EIF5 – Eukaryotic translation initiation factor 5, Bos taurus

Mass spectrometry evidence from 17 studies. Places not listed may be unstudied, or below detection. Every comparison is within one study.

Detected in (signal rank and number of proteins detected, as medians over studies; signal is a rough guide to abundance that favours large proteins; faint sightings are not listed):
  granulosa cells — #610 of 4100 (1 study)
  submandibular gland — #590 of 3100 (1 study)
  arcuate nucleus — #810 of 4300 (1 study)
  rumen epithelium — #710 of 3000 (1 study)
  testis — #880 of 4400 (1 study)
  myoblasts — #1000 of 4800 (1 study)
  blastocyst — #750 of 2200 (2 studies, 730 to 780)
  cumulus cells — #910 of 2100 (1 study)
  MDBK cells — #1300 of 3100 (1 study)
  MDBK cells (Bos taurus with Caprine alphaherpesvirus 1) — #1300 of 3100 (1 study)
  endometrial epithelial cells — #1100 of 1700 (1 study)
  kidney — #2000 of 5200 (1 study)
  corpus luteum — #1200 of 1700 (1 study)
  anterior pituitary — #1800 of 3800 (1 study)

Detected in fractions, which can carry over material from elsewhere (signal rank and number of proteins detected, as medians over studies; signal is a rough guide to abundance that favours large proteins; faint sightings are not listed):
  lens cortex, insoluble fraction — #280 of 1200 (1 study)

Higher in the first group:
  pools of 4 in vivo-developed embryos from Holstein donor cows | blastocyst vs 8-12 cell stage | 10× (n=4)

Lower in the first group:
  primary bovine myoblast lines derived from skeletal muscle and expanded in culture | conventional differentiation medium vs undifferentiated myoblasts in myoblast medium | 1.6× (n=2)

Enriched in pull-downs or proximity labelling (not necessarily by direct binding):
  immunoprecipitates from bovine testis | anti-alpha4s pull-down vs OX8 control antibody pull-down | 3.8× (n=4)

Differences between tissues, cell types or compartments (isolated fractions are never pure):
  insoluble fraction of lens cortex fiber cells from bovine lenses | outer cortex region 1 vs outer cortex region 2 | 1.6× higher (n=4)
  soluble fraction of lens cortex fiber cells from bovine lenses | outer cortex region 1 vs outer cortex region 2 | 1.6× higher (n=4)
  insoluble fraction of lens cortex fiber cells from bovine lenses | outer cortex region 2 vs inner cortex | 1.8× higher (n=4)